Proteome of a wild-type human cancer cell line treated with DMSO vehicle [1-345 of 4497]

Whole-cell protein extracts were taken from a wild-type human cancer cell line given only DMSO, the solvent used for the drugs. These cells serve as the baseline in a study of HSP90 modulation, in which the same line was treated with HSP90-targeting compounds and compared with a knockout of CHIP (STUB1), an E3 ubiquitin ligase that works with HSP70 and HSP90 to mark client proteins for degradation.

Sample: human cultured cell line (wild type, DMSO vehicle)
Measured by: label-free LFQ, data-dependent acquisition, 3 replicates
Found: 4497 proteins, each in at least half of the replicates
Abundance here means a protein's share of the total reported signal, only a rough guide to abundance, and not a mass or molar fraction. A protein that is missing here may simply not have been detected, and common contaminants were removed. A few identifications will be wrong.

| rank | gene | name | amount (ppm) |
| --- | --- | --- | --- |
| 1 | KRT8 | Keratin, type II cytoskeletal 8 | 42000 |
| 2 | KRT18 | Keratin, type I cytoskeletal 18 | 21000 |
| 3 | ACTG1/ACTB | Actin, cytoplasmic 2 | 18000 |
| 4 | GAPDH | Glyceraldehyde-3-phosphate dehydrogenase | 18000 |
| 5 | KRT19 | Keratin, type I cytoskeletal 19 | 15000 |
| 6 | FASN | Fatty acid synthase | 14000 |
| 7 | H2BC14/H2BC15/H2BC9/… | Histone H2B type 1-M | 13000 |
| 8 | HSPA8 | Heat shock cognate 71 kDa protein | 13000 |
| 9 | HSP90AA1 | Heat shock protein HSP 90-alpha | 12000 |
| 10 | TUBA1B | Tubulin alpha-1B chain | 11000 |
| 11 | EEF1A1/EEF1A1P5 | Elongation factor 1-alpha 1 | 11000 |
| 12 | H4C1 | Histone H4 | 10000 |
| 13 | TUBB4B | Tubulin beta-4B chain | 9700 |
| 14 | EEF2 | Elongation factor 2 | 9500 |
| 15 | ALDOA | Fructose-bisphosphate aldolase A | 8900 |
| 16 | PKM | Pyruvate kinase PKM | 8000 |
| 17 | HSP90AB1 | Heat shock protein HSP 90-beta | 7600 |
| 18 | ENO1 | Alpha-enolase | 6400 |
| 19 | TPI1 | Triosephosphate isomerase | 6000 |
| 20 | HSPD1 | 60 kDa heat shock protein, mitochondrial | 5900 |
| 21 | H3C15 | Histone H3.2 | 5600 |
| 22 | PPIA | Peptidyl-prolyl cis-trans isomerase A | 5500 |
| 23 | H2AX | Histone H2AX | 5400 |
| 24 | HSPB1 | Heat shock protein beta-1 | 5400 |
| 25 | NPM1 | Nucleophosmin | 5300 |
| 26 | HNRNPA2B1 | Heterogeneous nuclear ribonucleoproteins A2/B1 | 4800 |
| 27 | HSPA1B/HSPA1A | Heat shock 70 kDa protein 1B | 4500 |
| 28 | NCL | Nucleolin | 4400 |
| 29 | CFL1 | Cofilin-1 | 4300 |
| 30 | PRDX1 | Peroxiredoxin-1 | 4300 |
| 31 | YWHAZ | 14-3-3 protein zeta/delta | 3900 |
| 32 | HNRNPK | Heterogeneous nuclear ribonucleoprotein K | 3900 |
| 33 | YWHAE | 14-3-3 protein epsilon | 3800 |
| 34 | G6PD | Glucose-6-phosphate 1-dehydrogenase | 3700 |
| 35 | TRIM28 | Transcription intermediary factor 1-beta | 3600 |
| 36 | FLNA | Filamin-A | 3400 |
| 37 | H1-5 | Histone H1.5 | 3400 |
| 38 | EIF4A1 | Eukaryotic initiation factor 4A-I | 3300 |
| 39 | ATP5F1B | ATP synthase F(1) complex subunit beta, mitochondrial | 3200 |
| 40 | NME2 | Nucleoside diphosphate kinase B | 3200 |
| 41 | HNRNPU | Heterogeneous nuclear ribonucleoprotein U | 3200 |
| 42 | PFN1 | Profilin-1 | 3200 |
| 43 | CLTC | Clathrin heavy chain 1 | 3100 |
| 44 | HSP90B1 | Endoplasmin | 3100 |
| 45 | HSPA9 | Stress-70 protein, mitochondrial | 3000 |
| 46 | TKT | Transketolase | 3000 |
| 47 | PRDX2 | Peroxiredoxin-2 | 2900 |
| 48 | ATP5F1A | ATP synthase F(1) complex subunit alpha, mitochondrial | 2900 |
| 49 | RPS27A | Ubiquitin-ribosomal protein eS31 fusion protein | 2900 |
| 50 | HNRNPM | Heterogeneous nuclear ribonucleoprotein M | 2800 |
| 51 | MDH2 | Malate dehydrogenase, mitochondrial | 2800 |
| 52 | FKBP4 | Peptidyl-prolyl cis-trans isomerase FKBP4 | 2800 |
| 53 | CALR | Calreticulin | 2700 |
| 54 | ACTN4 | Alpha-actinin-4 | 2700 |
| 55 | EIF5A/EIF5AL1/EIF5A2 | Eukaryotic translation initiation factor 5A-1 | 2700 |
| 56 | HSPA5 | Endoplasmic reticulum chaperone BiP | 2600 |
| 57 | HNRNPA1/HNRNPA1L2 | Heterogeneous nuclear ribonucleoprotein A1 | 2600 |
| 58 | SLC3A2 | Amino acid transporter heavy chain SLC3A2 | 2500 |
| 59 | HMGB1/HMGB1P1 | High mobility group protein B1 | 2400 |
| 60 | EEF1G | Elongation factor 1-gamma | 2400 |
| 61 | GPI | Glucose-6-phosphate isomerase | 2400 |
| 62 | RPL3 | Large ribosomal subunit protein uL3 | 2400 |
| 63 | PGK1 | Phosphoglycerate kinase 1 | 2300 |
| 64 | LDHA | L-lactate dehydrogenase A chain | 2300 |
| 65 | PGAM1 | Phosphoglycerate mutase 1 | 2300 |
| 66 | LMNA | Prelamin-A/C | 2200 |
| 67 | CCT2 | T-complex protein 1 subunit beta | 2200 |
| 68 | AHNAK | Neuroblast differentiation-associated protein AHNAK | 2100 |
| 69 | STIP1 | Stress-induced-phosphoprotein 1 | 2100 |
| 70 | RAN | GTP-binding nuclear protein Ran | 2100 |
| 71 | H1-2 | Histone H1.2 | 2100 |
| 72 | P4HB | Protein disulfide-isomerase | 2100 |
| 73 | RPS3 | Small ribosomal subunit protein uS3 | 2100 |
| 74 | SLC25A6 | ADP/ATP translocase 3 | 2100 |
| 75 | RACK1 | Small ribosomal subunit protein RACK1 | 2100 |
| 76 | ACLY | ATP-citrate synthase | 2000 |
| 77 | DHX9 | ATP-dependent RNA helicase A | 2000 |
| 78 | RPS3A | Small ribosomal subunit protein eS1 | 2000 |
| 79 | RPL4 | Large ribosomal subunit protein uL4 | 1900 |
| 80 | TAGLN2 | Transgelin-2 | 1900 |
| 81 | H2AC7/H2AC25/H2AC4 | Histone H2A type 1-D | 1900 |
| 82 | CANX | Calnexin | 1900 |
| 83 | EEF1A2 | Elongation factor 1-alpha 2 | 1900 |
| 84 | ACTA1/ACTC1/ACTG2/… | Actin, alpha skeletal muscle | 1900 |
| 85 | CCT8 | T-complex protein 1 subunit theta | 1900 |
| 86 | CCT4 | T-complex protein 1 subunit delta | 1800 |
| 87 | ANXA2/ANXA2P2 | Annexin A2 | 1800 |
| 88 | RPL6 | Large ribosomal subunit protein eL6 | 1800 |
| 89 | HNRNPC | Heterogeneous nuclear ribonucleoproteins C1/C2 | 1800 |
| 90 | PABPC1 | Polyadenylate-binding protein 1 | 1800 |
| 91 | VCP | Transitional endoplasmic reticulum ATPase | 1800 |
| 92 | DDX5 | Probable ATP-dependent RNA helicase DDX5 | 1700 |
| 93 | RPS4X | Small ribosomal subunit protein eS4, X isoform | 1700 |
| 94 | RPLP0/RPLP0P6 | Large ribosomal subunit protein uL10 | 1700 |
| 95 | PCBP1 | Poly(rC)-binding protein 1 | 1600 |
| 96 | FLNB | Filamin-B | 1600 |
| 97 | GDI2 | Rab GDP dissociation inhibitor beta | 1600 |
| 98 | SFPQ | Splicing factor, proline- and glutamine-rich | 1600 |
| 99 | HSPE1 | 10 kDa heat shock protein, mitochondrial | 1600 |
| 100 | PRDX6 | Peroxiredoxin-6 | 1600 |
| 101 | LMNB1 | Lamin-B1 | 1600 |
| 102 | LRPPRC | Leucine-rich PPR motif-containing protein, mitochondrial | 1500 |
| 103 | PA2G4 | Proliferation-associated protein 2G4 | 1500 |
| 104 | RPS2 | Small ribosomal subunit protein uS5 | 1500 |
| 105 | CCT5 | T-complex protein 1 subunit epsilon | 1500 |
| 106 | RPLP2 | Large ribosomal subunit protein P2 | 1500 |
| 107 | ILF3 | Interleukin enhancer-binding factor 3 | 1500 |
| 108 | GANAB | Neutral alpha-glucosidase AB | 1500 |
| 109 | XRCC6 | X-ray repair cross-complementing protein 6 | 1500 |
| 110 | MYH9 | Myosin-9 | 1400 |
| 111 | RPSA | Small ribosomal subunit protein uS2 | 1400 |
| 112 | HNRNPH1 | Heterogeneous nuclear ribonucleoprotein H | 1400 |
| 113 | XRCC5 | X-ray repair cross-complementing protein 5 | 1400 |
| 114 | HNRNPL | Heterogeneous nuclear ribonucleoprotein L | 1400 |
| 115 | RPL8 | Large ribosomal subunit protein uL2 | 1400 |
| 116 | DYNC1H1 | Cytoplasmic dynein 1 heavy chain 1 | 1400 |
| 117 | SYNCRIP | Heterogeneous nuclear ribonucleoprotein Q | 1400 |
| 118 | RPS9 | Small ribosomal subunit protein uS4 | 1400 |
| 119 | HSPA4 | Heat shock 70 kDa protein 4 | 1400 |
| 120 | RPL5 | Large ribosomal subunit protein uL18 | 1400 |
| 121 | SERPINH1 | Serpin H1 | 1400 |
| 122 | HNRNPD | Heterogeneous nuclear ribonucleoprotein D0 | 1400 |
| 123 | RPL7 | Large ribosomal subunit protein uL30 | 1400 |
| 124 | TUFM | Elongation factor Tu, mitochondrial | 1300 |
| 125 | RDX | Radixin | 1300 |
| 126 | PPIB | Peptidyl-prolyl cis-trans isomerase B | 1300 |
| 127 | CCT3 | T-complex protein 1 subunit gamma | 1300 |
| 128 | NPEPPS | Puromycin-sensitive aminopeptidase | 1300 |
| 129 | PEBP1 | Phosphatidylethanolamine-binding protein 1 | 1300 |
| 130 | CAND1 | Cullin-associated NEDD8-dissociated protein 1 | 1300 |
| 131 | EIF4G1 | Eukaryotic translation initiation factor 4 gamma 1 | 1300 |
| 132 | AHCY | Adenosylhomocysteinase | 1300 |
| 133 | DPYSL5 | Dihydropyrimidinase-related protein 5 | 1300 |
| 134 | PTBP1 | Polypyrimidine tract-binding protein 1 | 1300 |
| 135 | TUBB | Tubulin beta chain | 1300 |
| 136 | HSPH1 | Heat shock protein 105 kDa | 1300 |
| 137 | RPL7A | Large ribosomal subunit protein eL8 | 1300 |
| 138 | PRKDC | DNA-dependent protein kinase catalytic subunit | 1300 |
| 139 | PTMA | Prothymosin alpha | 1300 |
| 140 | PDIA3 | Protein disulfide-isomerase A3 | 1200 |
| 141 | MTHFD1 | C-1-tetrahydrofolate synthase, cytoplasmic | 1200 |
| 142 | KPNB1 | Importin subunit beta-1 | 1200 |
| 143 | CTNNA1 | Catenin alpha-1 | 1200 |
| 144 | RPL10A | Large ribosomal subunit protein uL1 | 1200 |
| 145 | RPL15 | Large ribosomal subunit protein eL15 | 1200 |
| 146 | RPS16 | Small ribosomal subunit protein uS9 | 1200 |
| 147 | SET | Protein SET | 1200 |
| 148 | ATIC | Bifunctional purine biosynthesis protein ATIC | 1200 |
| 149 | CALM3/CALM2/CALM1 | Calmodulin-3 | 1200 |
| 150 | EIF3A | Eukaryotic translation initiation factor 3 subunit A | 1200 |
| 151 | RPS7 | Small ribosomal subunit protein eS7 | 1200 |
| 152 | RPL10 | Large ribosomal subunit protein uL16 | 1200 |
| 153 | TPM4 | Tropomyosin alpha-4 chain | 1100 |
| 154 | PLEC | Plectin | 1100 |
| 155 | AARS1 | Alanine--tRNA ligase, cytoplasmic | 1100 |
| 156 | HNRNPA3 | Heterogeneous nuclear ribonucleoprotein A3 | 1100 |
| 157 | PAICS | Bifunctional phosphoribosylaminoimidazole carboxylase/phosphoribosylaminoimidazole succinocarboxamide synthetase | 1100 |
| 158 | CCT7 | T-complex protein 1 subunit eta | 1100 |
| 159 | RPS11 | Small ribosomal subunit protein uS17 | 1100 |
| 160 | RPS19 | Small ribosomal subunit protein eS19 | 1100 |
| 161 | CSE1L | Exportin-2 | 1100 |
| 162 | RPL13 | Large ribosomal subunit protein eL13 | 1100 |
| 163 | DDX21 | Nucleolar RNA helicase 2 | 1100 |
| 164 | RPS5 | Small ribosomal subunit protein uS7 | 1100 |
| 165 | NHERF1 | Na(+)/H(+) exchange regulatory cofactor NHE-RF1 | 1100 |
| 166 | NUMA1 | Nuclear mitotic apparatus protein 1 | 1100 |
| 167 | PRPF8 | Pre-mRNA-processing-splicing factor 8 | 1100 |
| 168 | RPS8 | Small ribosomal subunit protein eS8 | 1100 |
| 169 | RPS6 | Small ribosomal subunit protein eS6 | 1100 |
| 170 | PDIA4 | Protein disulfide-isomerase A4 | 1000 |
| 171 | PFKP | ATP-dependent 6-phosphofructokinase, platelet type | 1000 |
| 172 | RPL12 | Large ribosomal subunit protein uL11 | 1000 |
| 173 | EEF1D | Elongation factor 1-delta | 1000 |
| 174 | PSMD2 | 26S proteasome non-ATPase regulatory subunit 2 | 1000 |
| 175 | UBA1 | Ubiquitin-like modifier-activating enzyme 1 | 1000 |
| 176 | RPL18 | Large ribosomal subunit protein eL18 | 1000 |
| 177 | SND1 | Staphylococcal nuclease domain-containing protein 1 | 1000 |
| 178 | RPS18 | Small ribosomal subunit protein uS13 | 1000 |
| 179 | YBX1 | Y-box-binding protein 1 | 1000 |
| 180 | DDX39A | ATP-dependent RNA helicase DDX39A | 1000 |
| 181 | MATR3 | Matrin-3 | 1000 |
| 182 | EIF3B | Eukaryotic translation initiation factor 3 subunit B | 1000 |
| 183 | RPN1 | Dolichyl-diphosphooligosaccharide--protein glycosyltransferase subunit 1 | 1000 |
| 184 | PCBP2 | Poly(rC)-binding protein 2 | 1000 |
| 185 | TCP1 | T-complex protein 1 subunit alpha | 1000 |
| 186 | TMPO | Lamina-associated polypeptide 2, isoform alpha | 990 |
| 187 | SLC25A3 | Solute carrier family 25 member 3 | 990 |
| 188 | CS | Citrate synthase, mitochondrial | 990 |
| 189 | SF3B1 | Splicing factor 3B subunit 1 | 990 |
| 190 | SERBP1 | SERPINE1 mRNA-binding protein 1 | 990 |
| 191 | RPS13 | Small ribosomal subunit protein uS15 | 970 |
| 192 | PRKCSH | Glucosidase 2 subunit beta | 960 |
| 193 | SF3B3 | Splicing factor 3B subunit 3 | 960 |
| 194 | PPP2R1A | Serine/threonine-protein phosphatase 2A 65 kDa regulatory subunit A alpha isoform | 950 |
| 195 | TPT1 | Translationally-controlled tumor protein | 940 |
| 196 | YWHAG | 14-3-3 protein gamma | 930 |
| 197 | EEF1B2 | Elongation factor 1-beta | 930 |
| 198 | MIF | Macrophage migration inhibitory factor | 930 |
| 199 | RPS14 | Small ribosomal subunit protein uS11 | 930 |
| 200 | RPL17 | Large ribosomal subunit protein uL22 | 930 |
| 201 | CSDE1 | Cold shock domain-containing protein E1 | 920 |
| 202 | PSMD11 | 26S proteasome non-ATPase regulatory subunit 11 | 920 |
| 203 | PHB2 | Prohibitin-2 | 910 |
| 204 | RPL14 | Large ribosomal subunit protein eL14 | 900 |
| 205 | HDGF | Hepatoma-derived growth factor | 900 |
| 206 | RPL30 | Large ribosomal subunit protein eL30 | 890 |
| 207 | TOP1 | DNA topoisomerase 1 | 890 |
| 208 | SPTAN1 | Spectrin alpha chain, non-erythrocytic 1 | 880 |
| 209 | RBMX | RNA-binding motif protein, X chromosome | 880 |
| 210 | TUBB8 | Tubulin beta-8 chain | 870 |
| 211 | PRPF19 | Pre-mRNA-processing factor 19 | 870 |
| 212 | SNRNP200 | U5 small nuclear ribonucleoprotein 200 kDa helicase | 870 |
| 213 | RPL27 | Large ribosomal subunit protein eL27 | 860 |
| 214 | RPL18A | Large ribosomal subunit protein eL20 | 860 |
| 215 | EPRS1 | Bifunctional glutamate/proline--tRNA ligase | 860 |
| 216 | KARS1 | Lysine--tRNA ligase | 850 |
| 217 | CACYBP | Calcyclin-binding protein | 850 |
| 218 | RPL28 | Large ribosomal subunit protein eL28 | 850 |
| 219 | RPL9 | Large ribosomal subunit protein uL6 | 850 |
| 220 | VDAC1 | Non-selective voltage-gated ion channel VDAC1 | 850 |
| 221 | PPA1 | Inorganic pyrophosphatase | 850 |
| 222 | EPPK1 | Epiplakin | 840 |
| 223 | CAD | Multifunctional protein CAD | 840 |
| 224 | FUBP1 | Far upstream element-binding protein 1 | 830 |
| 225 | PARK7 | Parkinson disease protein 7 | 830 |
| 226 | SF3B2 | Splicing factor 3B subunit 2 | 820 |
| 227 | RPL19 | Large ribosomal subunit protein eL19 | 820 |
| 228 | PHB1 | Prohibitin 1 | 820 |
| 229 | RPL23A | Large ribosomal subunit protein uL23 | 820 |
| 230 | RPS12 | Small ribosomal subunit protein eS12 | 810 |
| 231 | PCNA | Proliferating cell nuclear antigen | 800 |
| 232 | SSB | Lupus La protein | 800 |
| 233 | IMPDH2 | Inosine-5'-monophosphate dehydrogenase 2 | 800 |
| 234 | TRAP1 | Heat shock protein 75 kDa, mitochondrial | 800 |
| 235 | ILF2 | Interleukin enhancer-binding factor 2 | 790 |
| 236 | FUS | RNA-binding protein FUS | 790 |
| 237 | TXN | Thioredoxin | 790 |
| 238 | S100A11 | Protein S100-A11 | 780 |
| 239 | PRMT1 | Protein arginine N-methyltransferase 1 | 780 |
| 240 | CPNE3 | Copine-3 | 780 |
| 241 | UQCRC2 | Cytochrome b-c1 complex subunit 2, mitochondrial | 780 |
| 242 | RPL32 | Large ribosomal subunit protein eL32 | 780 |
| 243 | C1QBP | Complement component 1 Q subcomponent-binding protein, mitochondrial | 770 |
| 244 | CCT6A | T-complex protein 1 subunit zeta | 770 |
| 245 | SOD1 | Superoxide dismutase [Cu-Zn] | 770 |
| 246 | XPO1 | Exportin-1 | 770 |
| 247 | HADHA | Trifunctional enzyme subunit alpha, mitochondrial | 770 |
| 248 | NME1 | Nucleoside diphosphate kinase A | 760 |
| 249 | RANBP2 | E3 SUMO-protein ligase RanBP2 | 750 |
| 250 | SHMT2 | Serine hydroxymethyltransferase, mitochondrial | 750 |
| 251 | RPL23 | Large ribosomal subunit protein uL14 | 750 |
| 252 | NAP1L1 | Nucleosome assembly protein 1-like 1 | 750 |
| 253 | PARP1 | Poly [ADP-ribose] polymerase 1 | 750 |
| 254 | CRABP2 | Cellular retinoic acid-binding protein 2 | 750 |
| 255 | TALDO1 | Transaldolase | 740 |
| 256 | RPL13A | Large ribosomal subunit protein uL13 | 740 |
| 257 | RAB1A | Ras-related protein Rab-1A | 740 |
| 258 | COPA | Coatomer subunit alpha | 740 |
| 259 | BAG3 | BAG family molecular chaperone regulator 3 | 740 |
| 260 | RPL35A | Large ribosomal subunit protein eL33 | 730 |
| 261 | ANXA6 | Annexin A6 | 730 |
| 262 | MCM6 | DNA replication licensing factor MCM6 | 730 |
| 263 | GOT2 | Aspartate aminotransferase, mitochondrial | 720 |
| 264 | DSP | Desmoplakin | 720 |
| 265 | LCP1 | Plastin-2 | 720 |
| 266 | MCM3 | DNA replication licensing factor MCM3 | 720 |
| 267 | RBBP7 | Histone-binding protein RBBP7 | 710 |
| 268 | VDAC2 | Non-selective voltage-gated ion channel VDAC2 | 710 |
| 269 | PDIA6 | Protein disulfide-isomerase A6 | 710 |
| 270 | GMPS | GMP synthase [glutamine-hydrolyzing] | 710 |
| 271 | MDH1 | Malate dehydrogenase, cytoplasmic | 710 |
| 272 | PGD | 6-phosphogluconate dehydrogenase, decarboxylating | 700 |
| 273 | UQCRC1 | Cytochrome b-c1 complex subunit 1, mitochondrial | 700 |
| 274 | RPS10/RPS10P5 | Small ribosomal subunit protein eS10 | 700 |
| 275 | PPP1CA | Serine/threonine-protein phosphatase PP1-alpha catalytic subunit | 700 |
| 276 | RPL24 | Large ribosomal subunit protein eL24 | 700 |
| 277 | IQGAP1 | Ras GTPase-activating-like protein IQGAP1 | 700 |
| 278 | CBX3 | Chromobox protein homolog 3 | 690 |
| 279 | RPL26 | Large ribosomal subunit protein uL24 | 690 |
| 280 | RPS17 | Small ribosomal subunit protein eS17 | 690 |
| 281 | ECHS1 | Enoyl-CoA hydratase, mitochondrial | 690 |
| 282 | RPLP1 | Large ribosomal subunit protein P1 | 690 |
| 283 | PTGES3 | Prostaglandin E synthase 3 | 690 |
| 284 | RUVBL1 | RuvB-like 1 | 680 |
| 285 | MKI67 | Proliferation marker protein Ki-67 | 680 |
| 286 | CTSD | Cathepsin D | 680 |
| 287 | GCN1 | Stalled ribosome sensor GCN1 | 670 |
| 288 | GART | Trifunctional purine biosynthetic protein adenosine-3 | 670 |
| 289 | DDB1 | DNA damage-binding protein 1 | 670 |
| 290 | YWHAQ | 14-3-3 protein theta | 670 |
| 291 | RPL11 | Large ribosomal subunit protein uL5 | 660 |
| 292 | KHSRP | Far upstream element-binding protein 2 | 660 |
| 293 | RSL1D1 | Ribosomal L1 domain-containing protein 1 | 660 |
| 294 | EIF2S3/EIF2S3B | Eukaryotic translation initiation factor 2 subunit 3 | 650 |
| 295 | EIF4B | Eukaryotic translation initiation factor 4B | 650 |
| 296 | HNRNPAB | Heterogeneous nuclear ribonucleoprotein A/B | 650 |
| 297 | IPO5 | Importin-5 | 650 |
| 298 | MCM7 | DNA replication licensing factor MCM7 | 640 |
| 299 | RPS15A | Small ribosomal subunit protein uS8 | 640 |
| 300 | RPS25 | Small ribosomal subunit protein eS25 | 640 |
| 301 | RPL34 | Large ribosomal subunit protein eL34 | 630 |
| 302 | CHD4 | Chromodomain-helicase-DNA-binding protein 4 | 630 |
| 303 | HMGB2 | High mobility group protein B2 | 630 |
| 304 | TUBB2B | Tubulin beta-2B chain | 630 |
| 305 | HYOU1 | Hypoxia up-regulated protein 1 | 620 |
| 306 | HK1 | Hexokinase-1 | 620 |
| 307 | CLIC1 | Chloride intracellular channel protein 1 | 620 |
| 308 | MCM2 | DNA replication licensing factor MCM2 | 620 |
| 309 | CAP1 | Adenylyl cyclase-associated protein 1 | 620 |
| 310 | CTTN | Src substrate cortactin | 620 |
| 311 | MCM4 | DNA replication licensing factor MCM4 | 610 |
| 312 | EIF4A3 | Eukaryotic initiation factor 4A-III | 610 |
| 313 | PSMD1 | 26S proteasome non-ATPase regulatory subunit 1 | 610 |
| 314 | DLD | Dihydrolipoyl dehydrogenase, mitochondrial | 610 |
| 315 | PSMC1 | 26S proteasome regulatory subunit 4 | 610 |
| 316 | DDX3X/DDX3Y | ATP-dependent RNA helicase DDX3X | 610 |
| 317 | ETFA | Electron transfer flavoprotein subunit alpha, mitochondrial | 610 |
| 318 | HNRNPA0 | Heterogeneous nuclear ribonucleoprotein A0 | 610 |
| 319 | TOP2A | DNA topoisomerase 2-alpha | 600 |
| 320 | CORO1B | Coronin-1B | 600 |
| 321 | UBE2N/UBE2NL | Ubiquitin-conjugating enzyme E2 N | 600 |
| 322 | MCM5 | DNA replication licensing factor MCM5 | 600 |
| 323 | IDH2 | Isocitrate dehydrogenase [NADP], mitochondrial | 590 |
| 324 | NQO1 | NAD(P)H dehydrogenase [quinone] 1 | 590 |
| 325 | FEN1 | Flap endonuclease 1 | 590 |
| 326 | RCC2 | Protein RCC2 | 590 |
| 327 | PSMA5 | Proteasome subunit alpha type-5 | 590 |
| 328 | HSPA6 | Heat shock 70 kDa protein 6 | 590 |
| 329 | SFN | 14-3-3 protein sigma | 590 |
| 330 | PSMC2 | 26S proteasome regulatory subunit 7 | 580 |
| 331 | NONO | Non-POU domain-containing octamer-binding protein | 580 |
| 332 | RARS1 | Arginine--tRNA ligase, cytoplasmic | 580 |
| 333 | ATP2A2 | Sarcoplasmic/endoplasmic reticulum calcium ATPase 2 | 580 |
| 334 | TARS1 | Threonine--tRNA ligase 1, cytoplasmic | 580 |
| 335 | MACROH2A1 | Core histone macro-H2A.1 | 580 |
| 336 | RPS20 | Small ribosomal subunit protein uS10 | 580 |
| 337 | IDH1 | Isocitrate dehydrogenase [NADP] cytoplasmic | 580 |
| 338 | PSMA1 | Proteasome subunit alpha type-1 | 580 |
| 339 | RPL27A | Large ribosomal subunit protein uL15 | 580 |
| 340 | ARF5 | ADP-ribosylation factor 5 | 580 |
| 341 | H2AZ2/H2AZ1 | Histone H2A.V | 570 |
| 342 | GNB2 | Guanine nucleotide-binding protein G(I)/G(S)/G(T) subunit beta-2 | 570 |
| 343 | BANF1 | Barrier-to-autointegration factor | 570 |
| 344 | PHGDH | D-3-phosphoglycerate dehydrogenase | 570 |
| 345 | H2AC21 | Histone H2A type 2-B | 570 |

The simple-epithelial keratins 8 and 18 lead the list, with keratin 19 close behind, which points to a carcinoma-derived epithelial line. Glycolytic enzymes, translation factors, histones and the chaperones HSPA8, HSP90AA1 and HSP90AB1 follow closely, as expected for proliferating cultured cells.